== Phf19 – PHD finger protein 19 in Mus musculus ==

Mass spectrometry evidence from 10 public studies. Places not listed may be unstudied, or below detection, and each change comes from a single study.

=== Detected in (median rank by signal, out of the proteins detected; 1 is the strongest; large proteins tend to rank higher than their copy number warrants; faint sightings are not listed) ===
- ML-1 cells: no. 4400 of 7000 (1 study)
- J774A.1 cells: no. 4100 of 5900 (1 study)
- embryonic fibroblasts: no. 5200 of 7700 (1 study)

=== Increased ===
- CD3/CD28 stimulation for 48 h vs not stimulated, Foxk1 knockout [CD8+ T cells from wild-type mice]: quantified only in KO 48 h (n=4)
- LPS (24 h) vs untreated, in wild type cells [immortalized adult-derived mouse microglial (IMG) cells]: 1.6-fold (n=3)
- LPS (24 h) vs untreated, in Kdm5b knockout cells [immortalized adult-derived mouse microglial (IMG) cells]: 2.1-fold (n=3)

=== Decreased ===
- Kdm5b knockout pool vs wild type [immortalized adult-derived mouse microglial (IMG) cells]: 1.7-fold (n=3)
- tirapazamine-resistant subline (kept in 5 µM tirapazamine) vs parental line [mouse MH22a hepatoma cells]: 1.3-fold (n=3)

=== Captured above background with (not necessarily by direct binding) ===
- anti-EZH2 pull-down vs IgG control [immunoprecipitates from the cytoplasmic fraction of mouse B16 melanoma cells]: quantified only in EZH2 IP (n=3)
- Flag-SUZ12-L pull-down vs untagged Suz12 knockout [anti-FLAG pull-downs from nuclear extracts of mouse embryonic stem cells]: quantified only in SUZ12-L rescue (n=3)
- Flag-SUZ12-S pull-down vs untagged Suz12 knockout [anti-FLAG pull-downs from nuclear extracts of mouse embryonic stem cells]: quantified only in SUZ12-S rescue (n=3)
- anti-SUZ12 IP vs IgG control IP [immunoprecipitations from nuclear extracts of mouse E14 embryonic stem cells]: quantified only in SUZ12 WT (n=3)
- EED pull-down from wild-type vs Eed knockout cells [anti-EED pull-downs from mouse trophoblast stem cells]: quantified only in wild type (n=3)